## Lrp4 Low-density lipoprotein receptor-related protein 4 in Mus musculus

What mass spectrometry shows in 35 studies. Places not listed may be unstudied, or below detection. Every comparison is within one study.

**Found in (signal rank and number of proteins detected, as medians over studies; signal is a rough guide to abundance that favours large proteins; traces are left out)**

- hippocampal neurons: rank 2100 of 7300 (2 studies, 990 to 3300)
- C2C12 cells: rank 3300 of 7200 (1 study)
- lung: rank 3200 of 6600 (9 studies, middle half 3100 to 3900)
- anterior presomitic mesoderm: rank 3600 of 7500 (1 study)
- posterior presomitic mesoderm: rank 3800 of 7400 (1 study)
- somites: rank 3800 of 7500 (1 study)
- astrocytes: rank 3600 of 6200 (1 study)
- muscle stem cells: rank 3800 of 6900 (1 study)
- spinal cord neural stem cells: rank 3400 of 5400 (1 study)
- hippocampus: rank 4000 of 7200 (4 studies, 1100 to 4700)
- cortex: rank 4300 of 6700 (1 study)
- B16-F10 cells: rank 5000 of 7400 (1 study)
- brain: rank 5800 of 9700 (2 studies, 5400 to 6100)
- striatum: rank 6100 of 8800 (1 study)
- liver: rank 7000 of 11000 (1 study)

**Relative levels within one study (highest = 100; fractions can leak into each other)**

- fractions of neural stem cells: nucleus 100, whole 60, cytosol 42

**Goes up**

- Zbed6 knockout vs wild type [C2C12 mouse myoblast cells]: 3.2-fold
- Igf2 GGCT motif deletion vs wild type [C2C12 mouse myoblast cell lysates]: 3.4-fold
- 120 h vs 0 h [mouse embryonic stem cell-derived gastruloids]: quantified only in 120 h (n=3)
- 6-AN/Cys@ZIF-8 (24 h) vs untreated [mouse Hepa1-6 hepatoma cells]: quantified only in 6-AN/Cys@ZIF-8 (n=4)
- ERK inhibitor (24 h) vs DMSO [primary myoblasts isolated from mouse gastrocnemius muscle and expanded in culture]: 4.2-fold (n=3)

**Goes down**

- sorafenib vs DMSO [C2C12 mouse myotubes]: 5.3-fold (n=3)
- wild-type C. rodentium-attached cells (6 dpi) vs uninfected [EpCAM+ colonic epithelial cells sorted from distal colon of C57BL/6 mice]: 1.5-fold (n=3)
- oxaliplatin (50 uM, 48 h) vs vehicle [cultured dorsal root ganglion explants of adult wild-type mice]: quantified only in Vehicle (n=4)

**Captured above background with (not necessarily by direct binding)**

- astrocyte TurboID pull-down vs tdTomato control pull-down, both LPS-injected [streptavidin pull-downs of biotinylated proteins from cortex of adult mice with astrocyte-specific AAV expression]: 4.3-fold (n=3)

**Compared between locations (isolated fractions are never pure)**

- lung vs liver, ZT10 [Mus musculus nuclear extract]: 6.8-fold higher (n=3)
- nucleus vs whole cell input [mouse neural stem cells]: 1.6-fold higher (n=4)
- nucleus vs cytosol [mouse neural stem cells]: 2.3-fold higher (n=4)